## TGGT1_208850 – SAG-related sequence SRS11, Toxoplasma gondii

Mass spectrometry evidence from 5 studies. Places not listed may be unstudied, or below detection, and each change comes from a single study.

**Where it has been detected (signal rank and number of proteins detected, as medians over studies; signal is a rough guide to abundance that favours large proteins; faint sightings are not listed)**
* tachyzoites: #1600 of 4800 (2 studies, 1300 to 1900)
* cultured cells: #1600 of 2600 (1 study)

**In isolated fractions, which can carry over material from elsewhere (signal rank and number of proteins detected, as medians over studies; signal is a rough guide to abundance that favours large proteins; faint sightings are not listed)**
* tachyzoites, ectosomes: #62 of 230 (1 study)
* tachyzoites, exosomes: #79 of 320 (1 study)

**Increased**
* Toxoplasma gondii tachyzoites (RH dKU80 background) complemented with TgPRO, grown in human fibroblasts and isolated; 1% oxygen vs 21% oxygen, in parasites with wild-type TgPRO: 1.6-fold (n=3)